Hnrnpu – Heterogeneous nuclear ribonucleoprotein U in Rattus norvegicus [Q6IMY8]

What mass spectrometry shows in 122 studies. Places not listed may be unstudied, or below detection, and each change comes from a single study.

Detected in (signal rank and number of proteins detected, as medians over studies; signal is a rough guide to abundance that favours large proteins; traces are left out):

R28 cells | #18 of 4200 (1 study)
thymus | #21 of 3800 (1 study)
INS-1 cells | #33 of 5000 (1 study)
heart primordium | #57 of 7200 (1 study)
primitive heart tube | #83 of 7100 (1 study)
INS-1 832/13 cells | #56 of 3200 (1 study)
ovary | #49 of 2400 (1 study)
neurointermediate lobe of pituitary | #110 of 7400 (2 studies, 85 to 130)
spleen | #65 of 2600 (1 study)
INS-1E cells | #120 of 6300 (2 studies, 84 to 160)
lateral septum | #110 of 3800 (1 study)
oligodendrocyte precursor cells | #110 of 3400 (1 study)
ependymal cells | #70 of 1100 (1 study)
lung | #160 of 5100 (3 studies, 150 to 160)
bone marrow mesenchymal stromal cells | #190 of 7300 (1 study)
testis | #120 of 3000 (4 studies, 100 to 160)
RCS cells | #130 of 3400 (1 study)
atrial cardiomyocytes | #150 of 4400 (1 study)
cardiomyocyte-neuron co-culture | #120 of 2500 (1 study)
cerebellum molecular layer | #210 of 5100 (1 study)
NR8383 cells | #180 of 3700 (2 studies, 120 to 240)
retina | #72 of 520 (2 studies, 65 to 78)
submandibular gland | #220 of 4700 (1 study)
trigeminal ganglion | #240 of 4800 (1 study)
colon | #150 of 1800 (1 study)
astrocytes | #160 of 2200 (2 studies, 140 to 190)
C6 cells | #130 of 1100 (2 studies, 120 to 130)
frontal cortex | #300 of 5800 (2 studies, 120 to 480)
cultured neuronal cells | #320 of 6300 (1 study)
cortical neurons | #240 of 3300 (2 studies, 69 to 420)
medial prefrontal cortex | #290 of 4500 (1 study)
glomerulus | #350 of 6200 (1 study)
cardiomyocytes | #270 of 3500 (4 studies, 86 to 760)
visual cortex | #200 of 1900 (1 study)
medial amygdala | #320 of 4500 (1 study)
heart ventricle | #230 of 2100 (1 study)
cerebellar white matter | #360 of 4900 (1 study)
cerebral cortex | #330 of 3900 (1 study)
prostate | #330 of 3900 (1 study)
left atrium | #400 of 5600 (1 study)
kidney | #340 of 4000 (6 studies, 290 to 640)
right atrium | #440 of 5700 (1 study)
brain | #330 of 3000 (8 studies, middle half 260 to 420)
kidney tubules | #470 of 5900 (1 study)
hippocampus | #400 of 4200 (10 studies, middle half 320 to 530)
spinal cord | #480 of 5500 (4 studies, 120 to 720)
periodontal ligament | #92 of 190 (1 study)
left ventricle | #500 of 5400 (1 study)
skin | #190 of 780 (1 study)
heart left ventricle | #440 of 3300 (4 studies, 260 to 590)
liver | #460 of 3300 (13 studies, middle half 390 to 600)
nucleus accumbens | #610 of 5900 (2 studies, 340 to 890)
neocortex | #460 of 3300 (1 study)
NR8383 macrophages | #290 of 1300 (1 study)
liver microtissues | #250 of 880 (1 study)
PC12 cells | #510 of 3600 (3 studies, 96 to 680)
right ventricle | #490 of 3200 (2 studies, 460 to 510)
skeletal muscle | #450 of 2600 (2 studies, 390 to 500)
spermatids | #610 of 4200 (1 study)
bronchoalveolar lavage fluid | #320 of 1100 (1 study)
spermatocytes | #700 of 4300 (1 study)
Sertoli cells | #730 of 4400 (1 study)
heart | #530 of 2100 (11 studies, middle half 480 to 700)
muscle | #500 of 1400 (1 study)
blood | #510 of 1400 (1 study)
spinal dorsal horn | #590 of 1700 (1 study)
cardiac fibroblasts | #810 of 2800 (1 study)
biotube graft | #660 of 1600 (1 study)
cochlea | #850 of 2000 (1 study)
primary hepatocytes | #980 of 2200 (1 study)

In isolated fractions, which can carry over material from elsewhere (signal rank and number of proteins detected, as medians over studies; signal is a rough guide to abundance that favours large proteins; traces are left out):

INS-1E cells, nucleus | #27 of 9300 (1 study)
forebrain, nucleus | #25 of 850 (1 study)
INS-1E cells, membranes | #110 of 9300 (1 study)
L6 myoblasts, membranes | #92 of 6200 (1 study)
spermatids, manchette | #87 of 1700 (1 study)
cardiomyocytes, membranes and myofilaments | #86 of 1500 (1 study)
cultured neurons, membranes | #120 of 2300 (1 study)
liver, microsomes | #190 of 5400 (1 study)
PC12 cells, culture medium | #160 of 1600 (2 studies, 120 to 190)
hippocampus, synaptoneurosomes | #330 of 3800 (1 study)
spleen, extracellular matrix extract | #120 of 480 (1 study)
right ventricle, mitochondria | #300 of 2500 (1 study)
frontal cortex, synaptosomes | #670 of 6700 (1 study)
outer renal cortex, depleted of abundant proteins | #360 of 1500 (1 study)
juxtamedullary renal cortex, depleted of abundant proteins | #370 of 1500 (1 study)
INS-1E cells, cytoplasm | #860 of 6800 (1 study)
cultured neuronal cells, culture medium | #720 of 2900 (1 study)
brain, synaptic vesicles | #780 of 3200 (1 study)

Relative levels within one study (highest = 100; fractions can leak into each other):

spleen 100, testis 66, lung 59, kidney 42, down to skeletal muscle 16
testis 100, lung 77, kidney 62, skeletal muscle 35
fractions of INS-1E cells: nucleus 100, membranes 19, whole 14, cytoplasm 3

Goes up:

angiotumoroids of primary rat breast tumor cells co-cultured with adipose-derived microvascular fragments in low-attachment culture vs spheroids of primary rat breast tumor cells grown in low-attachment culture; angiotumoroid (tumor cells plus microvascular fragments) vs tumor cell spheroid: 1.5x (n=4)
heart tissue of rats; 15 days vs day of myocardial infarction, untreated: 1.7x (n=3)

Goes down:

membrane-enriched fraction of rat L6 myoblast cell line differentiated into myotubes; 3 days of differentiation vs undifferentiated myoblasts: 1.4x (n=3)
membrane-enriched fraction of rat L6 myoblast cell line differentiated into myotubes; 7-day myotubes vs undifferentiated myoblasts: 1.6x (n=3)
primary oligodendrocyte precursor cells from neonatal rat cortex, differentiated in culture; 6 days of differentiation vs undifferentiated: 1.6x (n=2)
secreted proteins in the culture medium of rat PC12 cells; VAMP7 knockout vs wild type: 3.1x (n=3)

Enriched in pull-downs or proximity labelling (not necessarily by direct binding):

anti-AKAP2 immunoprecipitations from primary rat cardiac fibroblasts; AKAP2 immunoprecipitation vs control IgG: quantified only in AKAP2 IP (n=3)
RFP-Trap pull-downs from neonatal rat ventricular myocytes; PDE3A1-mCherry pull-down vs mCherry alone: quantified only in PDE3A1 bait (n=3)

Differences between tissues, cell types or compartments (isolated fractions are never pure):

Rattus norvegicus INS-1E cells; cytoplasm vs total lysate: 5.5x lower (n=3)
Rattus norvegicus INS-1E cells; nucleus vs total lysate: 6.9x higher (n=3)
Rattus norvegicus; skeletal muscle vs liver, both fresh frozen: 1.7x lower (n=4)
Rattus norvegicus; leg muscle vs kidney: 1.6x lower (n=4)
Rattus norvegicus; testis vs liver, both fresh frozen: 2.3x higher (n=4)
Rattus norvegicus; testis vs kidney: 1.7x higher (n=4)
Rattus norvegicus; testis vs liver: 1.9x higher (n=3)

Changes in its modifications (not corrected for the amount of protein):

S58 phosphorylation (Q6IMY8): differentiated rat L6 myotubes; thapsigargin vs untreated: 2.2x higher (n=4)